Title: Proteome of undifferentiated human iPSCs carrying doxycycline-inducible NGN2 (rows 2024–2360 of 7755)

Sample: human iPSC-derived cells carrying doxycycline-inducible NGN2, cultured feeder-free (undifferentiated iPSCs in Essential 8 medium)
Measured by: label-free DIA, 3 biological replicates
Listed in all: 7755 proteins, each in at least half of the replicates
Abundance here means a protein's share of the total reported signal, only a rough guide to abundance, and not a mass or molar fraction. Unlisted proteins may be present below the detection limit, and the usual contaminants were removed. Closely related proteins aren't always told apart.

TBCC: 66 ppm; PYM1: 66 ppm; COL18A1: 66 ppm; DDX24: 66 ppm; MRPL4: 66 ppm; RCOR2: 66 ppm; PRKAR2A: 66 ppm; MPHOSPH10: 66 ppm; STAT3: 66 ppm; EIF2B4: 66 ppm; ZMYM4: 65 ppm; COPS5: 65 ppm; THUMPD1: 65 ppm; ECHDC1: 65 ppm; DLG1: 65 ppm.
NOB1: 65 ppm; ESD: 65 ppm; BACC1: 65 ppm; DBT: 65 ppm; CHP1: 65 ppm; NRBP1: 65 ppm; PRMT3: 65 ppm; NPLOC4: 65 ppm; ITPK1: 65 ppm; RAB13: 65 ppm; AP3D1: 65 ppm; PGM2L1: 65 ppm; FAR1: 65 ppm; PLOD1: 65 ppm; UTP6: 65 ppm.
ZNF737: 64 ppm; COPS8: 64 ppm; CAB39: 64 ppm; SEC61A2: 64 ppm; BAZ2A: 64 ppm; PDS5B: 64 ppm; PYGB: 64 ppm; ARF5: 64 ppm; CWC15: 64 ppm; NIF3L1: 64 ppm; AHCTF1: 64 ppm; SLC35B2: 64 ppm; SAMHD1: 64 ppm; VPS13A: 64 ppm; CZIB: 64 ppm.
NIT1: 64 ppm; ADPRS: 64 ppm; NOP10: 64 ppm; LLGL1: 64 ppm; MRPL24: 63 ppm; ADRM1: 63 ppm; HPCAL1: 63 ppm; POGLUT2: 63 ppm; ADO: 63 ppm; EIF2B1: 63 ppm; TOR1AIP1: 63 ppm; TXLNG: 63 ppm; MFN2: 63 ppm; LANCL1: 63 ppm; MRPS21: 63 ppm.
DDX10: 63 ppm; CFAP298: 63 ppm; ECHS1: 63 ppm; AACS: 63 ppm; RRP36: 63 ppm; TPD52L2: 63 ppm; PPIL3: 63 ppm; STAT1: 62 ppm; PARD3: 62 ppm; MTX2: 62 ppm; SCRN1: 62 ppm; SH3GL1: 62 ppm; MAIP1: 62 ppm; NARS2: 62 ppm; POGZ: 62 ppm.
UNG: 62 ppm; PPP5C: 62 ppm; RFC1: 62 ppm; LCMT1: 62 ppm; FKBP1A: 62 ppm; TMED2: 62 ppm; SORD: 62 ppm; CIAO1: 62 ppm; POLD2: 62 ppm; ELOC: 62 ppm; OSBP: 62 ppm; PCCA: 62 ppm; AKAP17A: 62 ppm; RAB35: 61 ppm; RTCA: 61 ppm.
EXOSC7: 61 ppm; ISOC1: 61 ppm; CHORDC1: 61 ppm; EXOC4: 61 ppm; CRK: 61 ppm; PDCL3: 61 ppm; EARS2: 61 ppm; FAM3C: 61 ppm; LSR: 61 ppm; HYPK: 61 ppm; POLR1E: 61 ppm; TGIF1: 61 ppm; MRPL39: 61 ppm; MAP1S: 61 ppm; NHLRC2: 61 ppm.
NDUFAF3: 61 ppm; XAB2: 61 ppm; PDXDC1: 61 ppm; IPO8: 61 ppm; HIP1: 61 ppm; PTPRZ1: 61 ppm; ATP6V1H: 61 ppm; CDKAL1: 60 ppm; PDPR: 60 ppm; COA3: 60 ppm; SLC38A1: 60 ppm; PSMF1: 60 ppm; RBM22: 60 ppm; ATAD1: 60 ppm; MOB1B: 60 ppm.
DIDO1: 60 ppm; NUDT16L1: 60 ppm; POLDIP3: 60 ppm; IRF3: 60 ppm; KLC1: 60 ppm; DERL1: 60 ppm; MPG: 59 ppm; ATP6V0D1: 59 ppm; CHEK2: 59 ppm; LACTB2: 59 ppm; GLRX5: 59 ppm; SMARCAD1: 59 ppm; STRN: 59 ppm; WARS1: 59 ppm; BROX: 59 ppm.
CLPTM1: 59 ppm; SPCS3: 59 ppm; SQLE: 59 ppm; ZW10: 59 ppm; SLC7A1: 59 ppm; PLRG1: 59 ppm; ARFGEF2: 59 ppm; SPARC: 59 ppm; RIC8A: 59 ppm; TAMM41: 59 ppm; CYB5R2: 59 ppm; HPF1: 59 ppm; NDUFS5: 59 ppm; CHMP2A: 58 ppm; LPP: 58 ppm.
PDLIM5: 58 ppm; PDHX: 58 ppm; ARMC6: 58 ppm; CSRP2: 58 ppm; TRAPPC3: 58 ppm; CISD1: 58 ppm; PDLIM7: 58 ppm; PPP6C: 58 ppm; RSRC2: 58 ppm; ACTA2: 58 ppm; PTK2: 58 ppm; HLA-A: 58 ppm; AGL: 58 ppm; NDUFA6: 58 ppm; TIMM10: 58 ppm.
DHX16: 58 ppm; ABI1: 58 ppm; AUH: 58 ppm; LUZP1: 58 ppm; ARFGAP2: 58 ppm; ATP6V1C1: 58 ppm; MAP4K4: 57 ppm; ARID3A: 57 ppm; CCNK: 57 ppm; NTPCR: 57 ppm; EIF2AK2: 57 ppm; ATL3: 57 ppm; SPDL1: 57 ppm; NIFK: 57 ppm; RBM28: 57 ppm.
ABCD3: 57 ppm; DYNC1LI2: 57 ppm; PFDN5: 57 ppm; COL6A1: 57 ppm; USP28: 57 ppm; SMARCD3: 57 ppm; OSBPL9: 57 ppm; LARP4: 57 ppm; MAD2L2: 57 ppm; NFYC: 57 ppm; MIA3: 57 ppm; ALDOC: 57 ppm; IL18R1: 57 ppm, found in 2 of 3; SMCHD1: 57 ppm; MRFAP1: 57 ppm.
TELO2: 57 ppm; RAB23: 57 ppm; FAM136A: 57 ppm; MRPS15: 56 ppm; EMC8: 56 ppm; RBM27: 56 ppm; TXN2: 56 ppm; NGDN: 56 ppm; CDC40: 56 ppm; SYNE2: 56 ppm; TPX2: 56 ppm; NRAS: 56 ppm; FKBP5: 56 ppm; RBM12B: 56 ppm; ZC3H14: 56 ppm.
ESF1: 56 ppm; ANKFY1: 56 ppm; TMA16: 56 ppm; OTUD6B: 56 ppm; SENP3: 56 ppm; CDC23: 56 ppm; LYN: 56 ppm; WAPL: 56 ppm; FTL: 56 ppm; PTPN23: 56 ppm; CNP: 56 ppm; MRPL28: 56 ppm; ANO10: 56 ppm; CKS2: 56 ppm; DCTD: 56 ppm.
TMEM214: 56 ppm; BPTF: 55 ppm; EIF2B3: 55 ppm; CDK5RAP3: 55 ppm; DHRS7: 55 ppm; NMT1: 55 ppm; MTCH1: 55 ppm; MTA2: 55 ppm; GINS1: 55 ppm; FARP1: 55 ppm; PTP4A2: 55 ppm; USP11: 55 ppm; KLC2: 55 ppm; POGLUT3: 55 ppm; PRPSAP1: 55 ppm.
RPRD2: 55 ppm; PPP2R5E: 55 ppm; GNA13: 55 ppm; PAM16: 55 ppm; ZCCHC3: 55 ppm; PMVK: 55 ppm; TES: 55 ppm; UBE2T: 55 ppm; HMOX2: 54 ppm; MRPS35: 54 ppm; CHAF1B: 54 ppm; SLC6A6: 54 ppm; KIF22: 54 ppm; MAPRE2: 54 ppm; SCRIB: 54 ppm.
TMEM165: 54 ppm; FASTKD2: 54 ppm; C11orf54: 54 ppm; BLMH: 54 ppm; SPATS2L: 54 ppm; ARF6: 54 ppm; CBL: 54 ppm; SNX6: 54 ppm; MIPEP: 54 ppm; SERPINB9: 54 ppm; PARN: 54 ppm; TTC4: 54 ppm; VAPB: 54 ppm; TRIM33: 54 ppm; SELENBP1: 54 ppm.
GSS: 54 ppm; SETD3: 54 ppm; AGRN: 54 ppm; PPP4R3A: 54 ppm; EXOC7: 54 ppm; LIN28B: 53 ppm; DSP: 53 ppm; TRMT1: 53 ppm; NAE1: 53 ppm; EHMT1: 53 ppm; CASK: 53 ppm; MRPS5: 53 ppm; NCOR2: 53 ppm; EPB41: 53 ppm; LSM14B: 53 ppm.
WDR33: 53 ppm; PEF1: 53 ppm; TIMM8A: 53 ppm; EMC7: 53 ppm; SLK: 53 ppm; PRCP: 53 ppm; AMFR: 53 ppm; DICER1: 53 ppm; OVCA2: 53 ppm; HDHD5: 53 ppm; SGPL1: 53 ppm; RPAP3: 53 ppm; GSTZ1: 53 ppm; NOL9: 53 ppm; BRWD1: 52 ppm.
CROCC: 52 ppm; BDH1: 52 ppm; LSM6: 52 ppm; STRIP1: 52 ppm; POLR1A: 52 ppm; ITGB5: 52 ppm; GABPA: 52 ppm; EXOSC3: 52 ppm; PIK3C2A: 52 ppm; ILKAP: 52 ppm; OXCT1: 52 ppm; PRODH: 52 ppm; ARL6IP1: 52 ppm; UBE2Z: 52 ppm; HNRNPLL: 52 ppm.
ARPP19: 52 ppm; FBXO22: 52 ppm; WDR74: 52 ppm; RHOT1: 52 ppm; PTPN12: 52 ppm; UCHL3: 52 ppm; KATNA1: 52 ppm; PCID2: 52 ppm; CIAO2B: 52 ppm; STXBP2: 52 ppm; BDH2: 52 ppm; ELP3: 52 ppm; GAPVD1: 52 ppm; MEPCE: 52 ppm; INTS11: 52 ppm.
GMPPA: 52 ppm; ZNF462: 52 ppm; AKAP9: 52 ppm; SWAP70: 52 ppm; ATP6V1D: 52 ppm; TUT4: 52 ppm; SYPL1: 52 ppm.